Proteome of non-diseased human cerebellum tissue obtained at autopsy [1-240 of 2880]

Cerebellum that was not affected by tumour was collected at a rapid autopsy, within a day of death, from a patient who had died of diffuse intrinsic pontine glioma (DIPG). The tissue was flash-frozen, lysed and digested, then analysed by label-free mass spectrometry. It served as a normal brain reference for patient-derived DIPG cell cultures.

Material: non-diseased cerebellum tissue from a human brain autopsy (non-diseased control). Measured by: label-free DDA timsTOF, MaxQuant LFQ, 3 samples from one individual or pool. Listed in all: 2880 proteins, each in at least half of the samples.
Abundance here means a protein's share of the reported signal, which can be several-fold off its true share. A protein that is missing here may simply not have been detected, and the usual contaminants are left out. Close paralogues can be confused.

| Symbol | Protein name | Amount (%) |
| --- | --- | --- |
| TUBA1A | Tubulin alpha-1A chain | 1.5 |
| ACTG1 | Actin, cytoplasmic 2 | 1.4 |
| TUBB2B | Tubulin beta-2B chain | 1.3 |
| CKB | Creatine kinase B-type | 1.2 |
| ATP5F1B | ATP synthase F(1) complex subunit beta, mitochondrial | 1.2 |
| TUBB4B | Tubulin beta-4B chain | 1.1 |
| TUBB4A | Tubulin beta-4A chain | 1 |
| GAPDH | Glyceraldehyde-3-phosphate dehydrogenase | 0.99 |
| DPYSL2 | Dihydropyrimidinase-related protein 2 | 0.9 |
| GFAP | Glial fibrillary acidic protein | 0.88 |
| ALDOC | Fructose-bisphosphate aldolase C | 0.81 |
| YWHAE | 14-3-3 protein epsilon | 0.73 |
| ENO1 | Alpha-enolase | 0.73 |
| ENO2 | Gamma-enolase | 0.69 |
| ATP1A2 | Sodium/potassium-transporting ATPase subunit alpha-2 | 0.68 |
| MDH2 | Malate dehydrogenase, mitochondrial | 0.67 |
| GNAO1 | Guanine nucleotide-binding protein G(o) subunit alpha | 0.64 |
| PPIA | Peptidyl-prolyl cis-trans isomerase A | 0.63 |
| PLP1 | Myelin proteolipid protein | 0.61 |
| PRDX2 | Peroxiredoxin-2 | 0.6 |
| SLC1A3 | Excitatory amino acid transporter 1 | 0.58 |
| MBP | Myelin basic protein | 0.58 |
| MARCKS | Myristoylated alanine-rich C-kinase substrate | 0.56 |
| S100B | Protein S100-B | 0.56 |
| TPI1 | Triosephosphate isomerase | 0.52 |
| PEBP1 | Phosphatidylethanolamine-binding protein 1 | 0.51 |
| GNB1 | Guanine nucleotide-binding protein G(I)/G(S)/G(T) subunit beta-1 | 0.5 |
| GDI1 | Rab GDP dissociation inhibitor alpha | 0.47 |
| ALDOA | Fructose-bisphosphate aldolase A | 0.45 |
| CKMT1A | Creatine kinase U-type, mitochondrial | 0.45 |
| STXBP1 | Syntaxin-binding protein 1 | 0.44 |
| GAP43 | Neuromodulin | 0.44 |
| BASP1 | Brain acid soluble protein 1 | 0.43 |
| STX1B | Syntaxin-1B | 0.43 |
| PGK1 | Phosphoglycerate kinase 1 | 0.42 |
| SPTAN1 | Spectrin alpha chain, non-erythrocytic 1 | 0.42 |
| PKM | Pyruvate kinase PKM | 0.42 |
| LDHB | L-lactate dehydrogenase B chain | 0.4 |
| ATP1A1 | Sodium/potassium-transporting ATPase subunit alpha-1 | 0.39 |
| PGAM1 | Phosphoglycerate mutase 1 | 0.39 |
| SNAP25 | Synaptosomal-associated protein 25 | 0.38 |
| HSPA8 | Heat shock cognate 71 kDa protein | 0.36 |
| ATP5F1A | ATP synthase F(1) complex subunit alpha, mitochondrial | 0.35 |
| TUBA1B | Tubulin alpha-1B chain | 0.34 |
| CLTC | Clathrin heavy chain 1 | 0.33 |
| SLC25A6 | ADP/ATP translocase 3 | 0.32 |
| GPI | Glucose-6-phosphate isomerase | 0.31 |
| ATP1B1 | Sodium/potassium-transporting ATPase subunit beta-1 | 0.31 |
| YWHAZ | 14-3-3 protein zeta/delta | 0.31 |
| VAMP2 | Vesicle-associated membrane protein 2 | 0.3 |
| CADM3 | Cell adhesion molecule 3 | 0.29 |
| CS | Citrate synthase, mitochondrial | 0.29 |
| NCAM1 | Neural cell adhesion molecule 1 | 0.29 |
| HSPD1 | 60 kDa heat shock protein, mitochondrial | 0.28 |
| CYCS | Cytochrome c | 0.27 |
| NDRG2 | Protein NDRG2 | 0.26 |
| GSTP1 | Glutathione S-transferase P | 0.26 |
| SPTBN1 | Spectrin beta chain, non-erythrocytic 1 | 0.26 |
| TUBA4A | Tubulin alpha-4A chain | 0.25 |
| CRYAB | Alpha-crystallin B chain | 0.25 |
| ACAT1 | Acetyl-CoA acetyltransferase, mitochondrial | 0.25 |
| SEPTIN7 | Septin-7 | 0.25 |
| GOT2 | Aspartate aminotransferase, mitochondrial | 0.23 |
| MIF | Macrophage migration inhibitory factor | 0.23 |
| SOD2 | Superoxide dismutase [Mn], mitochondrial | 0.23 |
| MT-CO2 | Cytochrome c oxidase subunit 2 | 0.23 |
| CRMP1 | Dihydropyrimidinase-related protein 1 | 0.23 |
| SNCA | Alpha-synuclein | 0.22 |
| VDAC2 | Non-selective voltage-gated ion channel VDAC2 | 0.22 |
| HSPA1B/HSPA1A | Heat shock 70 kDa protein 1B | 0.21 |
| MDH1 | Malate dehydrogenase, cytoplasmic | 0.21 |
| LDHA | L-lactate dehydrogenase A chain | 0.21 |
| RAB3A | Ras-related protein Rab-3A | 0.21 |
| ACO2 | Aconitate hydratase, mitochondrial | 0.21 |
| SYN1 | Synapsin-1 | 0.21 |
| ATP5PD | ATP synthase peripheral stalk subunit d, mitochondrial | 0.21 |
| HK1 | Hexokinase-1 | 0.21 |
| SEPTIN5 | Septin-5 | 0.2 |
| ATP1A3 | Sodium/potassium-transporting ATPase subunit alpha-3 | 0.2 |
| ATP1B2 | Sodium/potassium-transporting ATPase subunit beta-2 | 0.2 |
| ATP6V1A | V-type proton ATPase catalytic subunit A | 0.2 |
| IGSF8 | Immunoglobulin superfamily member 8 | 0.2 |
| H2AC14/H2AC12/H2AC11/… | Histone H2A type 1-J | 0.19 |
| NAPB | Beta-soluble NSF attachment protein | 0.18 |
| ATP2B2 | Plasma membrane calcium-transporting ATPase 2 | 0.18 |
| CALM1 | Calmodulin | 0.18 |
| PRDX6 | Peroxiredoxin-6 | 0.18 |
| GPD2 | Glycerol-3-phosphate dehydrogenase, mitochondrial | 0.18 |
| ALDH3A2 | Aldehyde dehydrogenase family 3 member A2 | 0.18 |
| GOT1 | Aspartate aminotransferase, cytoplasmic | 0.18 |
| ATP6V1G2 | V-type proton ATPase subunit G 2 | 0.17 |
| RAB1A | Ras-related protein Rab-1A | 0.17 |
| GLUD1 | Glutamate dehydrogenase 1, mitochondrial | 0.17 |
| CANX | Calnexin | 0.17 |
| ABAT | 4-aminobutyrate aminotransferase, mitochondrial | 0.17 |
| HSP90AA1 | Heat shock protein HSP 90-alpha | 0.17 |
| ARF1 | ADP-ribosylation factor 1 | 0.17 |
| DLD | Dihydrolipoyl dehydrogenase, mitochondrial | 0.17 |
| EEF1A1/EEF1A1P5 | Elongation factor 1-alpha 1 | 0.17 |
| H2BC9/H2BC18/H2BC14/… | Histone H2B type 1-H | 0.16 |
| ATP5PO | ATP synthase peripheral stalk subunit OSCP, mitochondrial | 0.16 |
| SYT2 | Synaptotagmin-2 | 0.16 |
| CD81 | CD81 antigen | 0.16 |
| HSPA9 | Stress-70 protein, mitochondrial | 0.16 |
| ADD1 | Alpha-adducin | 0.16 |
| QDPR | Dihydropteridine reductase | 0.16 |
| SCRN1 | Secernin-1 | 0.16 |
| DDAH1 | N(G),N(G)-dimethylarginine dimethylaminohydrolase 1 | 0.16 |
| SOD1 | Superoxide dismutase [Cu-Zn] | 0.16 |
| RTN1 | Reticulon-1 | 0.15 |
| RTN4 | Reticulon-4 | 0.15 |
| SNCB | Beta-synuclein | 0.15 |
| PARK7 | Parkinson disease protein 7 | 0.15 |
| CRYM | Ketimine reductase mu-crystallin | 0.15 |
| VDAC1 | Non-selective voltage-gated ion channel VDAC1 | 0.14 |
| MACF1 | Microtubule-actin cross-linking factor 1, isoforms 1/2/3/4/5 | 0.14 |
| ALDH2 | Aldehyde dehydrogenase, mitochondrial | 0.14 |
| CFL1 | Cofilin-1 | 0.14 |
| UCHL1 | Ubiquitin carboxyl-terminal hydrolase isozyme L1 | 0.14 |
| FTH1 | Ferritin heavy chain | 0.14 |
| RAB6A | Ras-related protein Rab-6A | 0.14 |
| ATP6V1B2 | V-type proton ATPase subunit B, brain isoform | 0.14 |
| TUBB3 | Tubulin beta-3 chain | 0.14 |
| HADH | Hydroxyacyl-coenzyme A dehydrogenase, mitochondrial | 0.14 |
| CNP | 2',3'-cyclic-nucleotide 3'-phosphodiesterase | 0.14 |
| YWHAG | 14-3-3 protein gamma | 0.14 |
| SYN2 | Synapsin-2 | 0.14 |
| ATP6V1E1 | V-type proton ATPase subunit E 1 | 0.13 |
| CNTN1 | Contactin-1 | 0.13 |
| DNM1 | Dynamin-1 | 0.13 |
| ATP5MF | ATP synthase F(0) complex subunit f, mitochondrial | 0.13 |
| SH3GL2 | Endophilin-A1 | 0.13 |
| MAPT | Microtubule-associated protein tau | 0.13 |
| CAMK2D | Calcium/calmodulin-dependent protein kinase type II subunit delta | 0.13 |
| MAP1B | Microtubule-associated protein 1B | 0.13 |
| SIRPA/SIRPB1 | Tyrosine-protein phosphatase non-receptor type substrate 1 | 0.13 |
| SLC3A2 | Amino acid transporter heavy chain SLC3A2 | 0.13 |
| TUBB2A | Tubulin beta-2A chain | 0.13 |
| NME1 | Nucleoside diphosphate kinase A | 0.13 |
| RPS27A | Ubiquitin-ribosomal protein eS31 fusion protein | 0.13 |
| FTL | Ferritin light chain | 0.13 |
| GDI2 | Rab GDP dissociation inhibitor beta | 0.12 |
| HSPE1 | 10 kDa heat shock protein, mitochondrial | 0.12 |
| ATP2B4 | Plasma membrane calcium-transporting ATPase 4 | 0.12 |
| SYNGR1 | Synaptogyrin-1 | 0.12 |
| SV2A | Synaptic vesicle glycoprotein 2A | 0.12 |
| GNB2 | Guanine nucleotide-binding protein G(I)/G(S)/G(T) subunit beta-2 | 0.12 |
| ALDH1A1 | Aldehyde dehydrogenase 1A1 | 0.12 |
| AQP1 | Aquaporin-1 | 0.12 |
| VAT1L | Synaptic vesicle membrane protein VAT-1 homolog-like | 0.12 |
| SLC1A6 | Excitatory amino acid transporter 4 | 0.12 |
| GPM6A | Neuronal membrane glycoprotein M6-a | 0.12 |
| PYGB | Glycogen phosphorylase, brain form | 0.12 |
| SYT1 | Synaptotagmin-1 | 0.12 |
| SEPTIN11 | Septin-11 | 0.12 |
| HSPA5 | Endoplasmic reticulum chaperone BiP | 0.12 |
| PRDX3 | Thioredoxin-dependent peroxide reductase, mitochondrial | 0.12 |
| FH | Fumarate hydratase, mitochondrial | 0.12 |
| UQCRC2 | Cytochrome b-c1 complex subunit 2, mitochondrial | 0.12 |
| TKT | Transketolase | 0.12 |
| RAN | GTP-binding nuclear protein Ran | 0.12 |
| NIPSNAP1 | Protein NipSnap homolog 1 | 0.12 |
| UBA1 | Ubiquitin-like modifier-activating enzyme 1 | 0.12 |
| PEA15 | Astrocytic phosphoprotein PEA-15 | 0.12 |
| ARPC3 | Actin-related protein 2/3 complex subunit 3 | 0.12 |
| ACTB | Actin, cytoplasmic 1 | 0.12 |
| NPTN | Neuroplastin | 0.11 |
| ATP6V0A1 | V-type proton ATPase 116 kDa subunit a 1 | 0.11 |
| PCMT1 | Protein-L-isoaspartate(D-aspartate) O-methyltransferase | 0.11 |
| PDHB | Pyruvate dehydrogenase E1 component subunit beta, mitochondrial | 0.11 |
| NSF | Vesicle-fusing ATPase | 0.11 |
| NAPA | Alpha-soluble NSF attachment protein | 0.11 |
| UQCRC1 | Cytochrome b-c1 complex subunit 1, mitochondrial | 0.11 |
| ATP6V0D1 | V-type proton ATPase subunit d 1 | 0.11 |
| PRDX1 | Peroxiredoxin-1 | 0.11 |
| SLC25A3 | Solute carrier family 25 member 3 | 0.11 |
| CA2 | Carbonic anhydrase 2 | 0.11 |
| TNR | Tenascin-R | 0.11 |
| PSD3 | PH and SEC7 domain-containing protein 3 | 0.11 |
| DBI | Acyl-CoA-binding protein | 0.11 |
| ATP5MG | ATP synthase F(0) complex subunit g, mitochondrial | 0.11 |
| RAB10 | Ras-related protein Rab-10 | 0.11 |
| GSN | Gelsolin | 0.1 |
| APMAP | Adipocyte plasma membrane-associated protein | 0.1 |
| CEND1 | Cell cycle exit and neuronal differentiation protein 1 | 0.1 |
| VAPA | Vesicle-associated membrane protein-associated protein A | 0.1 |
| LMNB2 | Lamin-B2 | 0.1 |
| PRDX5 | Peroxiredoxin-5, mitochondrial | 0.1 |
| ANK2 | Ankyrin-2 | 0.1 |
| YWHAB | 14-3-3 protein beta/alpha | 0.1 |
| TPM4 | Tropomyosin alpha-4 chain | 0.1 |
| PPP3CA | Protein phosphatase 3 catalytic subunit alpha | 0.099 |
| IDH2 | Isocitrate dehydrogenase [NADP], mitochondrial | 0.099 |
| AKR1A1 | Aldo-keto reductase family 1 member A1 | 0.098 |
| VSNL1 | Visinin-like protein 1 | 0.098 |
| ATP6V0C | V-type proton ATPase 16 kDa proteolipid subunit c | 0.098 |
| SYP | Synaptophysin | 0.097 |
| YWHAQ | 14-3-3 protein theta | 0.096 |
| COX6A1 | Cytochrome c oxidase subunit 6A1, mitochondrial | 0.096 |
| TUBB | Tubulin beta chain | 0.096 |
| AP2M1 | AP-2 complex subunit mu | 0.095 |
| PALM | Paralemmin-1 | 0.095 |
| HSPB1 | Heat shock protein beta-1 | 0.095 |
| CTSD | Cathepsin D | 0.093 |
| VDAC3 | Non-selective voltage-gated ion channel VDAC3 | 0.093 |
| SEPTIN8 | Septin-8 | 0.093 |
| COX4I1 | Cytochrome c oxidase subunit 4 isoform 1, mitochondrial | 0.093 |
| VCP | Transitional endoplasmic reticulum ATPase | 0.092 |
| ANXA6 | Annexin A6 | 0.092 |
| EEF1A2 | Elongation factor 1-alpha 2 | 0.092 |
| PACSIN1 | Protein kinase C and casein kinase substrate in neurons protein 1 | 0.091 |
| GLUL | Glutamine synthetase | 0.091 |
| RAB7A | Ras-related protein Rab-7a | 0.091 |
| THY1 | Thy-1 membrane glycoprotein | 0.09 |
| L1CAM | Neural cell adhesion molecule L1 | 0.089 |
| P4HB | Protein disulfide-isomerase | 0.089 |
| RAB2A | Ras-related protein Rab-2A | 0.089 |
| ACOT7 | Cytosolic acyl coenzyme A thioester hydrolase | 0.089 |
| SNAP91 | Clathrin coat assembly protein AP180 | 0.089 |
| AP2B1 | AP-2 complex subunit beta | 0.087 |
| OXCT1 | Succinyl-CoA:3-ketoacid coenzyme A transferase 1, mitochondrial | 0.087 |
| H4C1 | Histone H4 | 0.086 |
| RAB14 | Ras-related protein Rab-14 | 0.086 |
| ACTR1A | Alpha-centractin | 0.086 |
| CYB5R3 | NADH-cytochrome b5 reductase 3 | 0.086 |
| DLAT | Dihydrolipoyllysine-residue acetyltransferase component of pyruvate dehydrogenase complex, mitochondrial | 0.086 |
| RAC1 | Ras-related C3 botulinum toxin substrate 1 | 0.085 |
| ATP5PB | ATP synthase peripheral stalk subunit b, mitochondrial | 0.085 |
| MSN | Moesin | 0.084 |
| SLC25A4 | ADP/ATP translocase 1 | 0.084 |
| HADHA | Trifunctional enzyme subunit alpha, mitochondrial | 0.083 |
| GATD3 | Glutamine amidotransferase-like class 1 domain-containing protein 3, mitochondrial | 0.083 |
| ALDH7A1 | Alpha-aminoadipic semialdehyde dehydrogenase | 0.083 |
| ECH1 | Delta(3,5)-Delta(2,4)-dienoyl-CoA isomerase, mitochondrial | 0.083 |
| PDIA3 | Protein disulfide-isomerase A3 | 0.082 |
| RAB3D | Ras-related protein Rab-3D | 0.082 |
| CAMK2G | Calcium/calmodulin-dependent protein kinase type II subunit gamma | 0.082 |
| ATP6V1H | V-type proton ATPase subunit H | 0.082 |
| AHCYL1 | S-adenosylhomocysteine hydrolase-like protein 1 | 0.082 |
| GNAI1 | Guanine nucleotide-binding protein G(i) subunit alpha-1 | 0.081 |

Neuronal synaptic proteins (SNAP25, STX1B, STXBP1, GAP43) sit alongside astrocyte markers (GFAP, SLC1A3, S100B) and the myelin proteins PLP1 and MBP, as expected for mixed brain tissue. Hemoglobin chains, carbonic anhydrase 1 and albumin appear among the abundant proteins because tissue taken at autopsy retains blood. As a post-mortem sample, it may show some protein degradation. The three replicates are repeat samples from a single patient, not independent individuals.